**Chaetomium thermophilum CTHT_0028660, Putative GTP-binding protein**

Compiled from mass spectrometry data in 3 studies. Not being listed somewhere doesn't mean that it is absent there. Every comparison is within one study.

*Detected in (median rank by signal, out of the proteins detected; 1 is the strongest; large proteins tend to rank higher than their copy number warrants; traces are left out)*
  mycelium | #770 of 3700 (1 study)
  cultured cells | #1200 of 5000 (1 study)

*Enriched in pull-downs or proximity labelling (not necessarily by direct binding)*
  ribosome-pellet fraction of anti-FLAG pull-downs from Chaetomium thermophilum membranes; SND3-TwinStrep/CCDC47-FLAG pull-down vs wild-type control pull-down, both in the ribosome-pellet fraction: quantified only in SND3/CCDC47 pellet (n=4)